## TNF receptor signalling complex captured with biotinylated TNF from human BLM melanoma cells

Human BLM melanoma cells carrying a non-targeting control guide were exposed for 10 minutes to biotinylated TNF. Ligand-bound TNF receptor complexes were then captured on streptavidin beads and compared with captures from cells given unlabeled TNF, which the beads cannot bind. Proteins enriched over this control are candidate members of the membrane-bound TNFR1 signalling complex (complex I), which decides between survival signalling and cell death.

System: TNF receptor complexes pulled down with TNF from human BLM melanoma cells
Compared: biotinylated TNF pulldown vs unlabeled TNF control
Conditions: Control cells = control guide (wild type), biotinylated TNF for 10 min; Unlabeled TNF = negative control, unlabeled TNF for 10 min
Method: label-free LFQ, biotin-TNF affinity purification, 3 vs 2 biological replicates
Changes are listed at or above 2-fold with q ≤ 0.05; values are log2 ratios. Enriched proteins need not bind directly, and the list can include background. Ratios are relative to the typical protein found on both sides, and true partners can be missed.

Of 2184 proteins tested, 3 were enriched.

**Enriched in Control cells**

| symbol | log2 ratio | same direction in |
| --- | --- | --- |
| RIPK1 | +8.2 | 3/3 |
| TRAF2 | +6.5 | 3/3 |
| RBCK1 | +5.4 | 3/3 |

The enriched proteins are RIPK1, the adaptor TRAF2 and RBCK1 (HOIL-1L, part of the linear ubiquitin assembly complex), all core components of TNFR1 complex I. TNF itself is the recombinant bait used for the capture, so its recovery reflects the method and not an endogenous protein.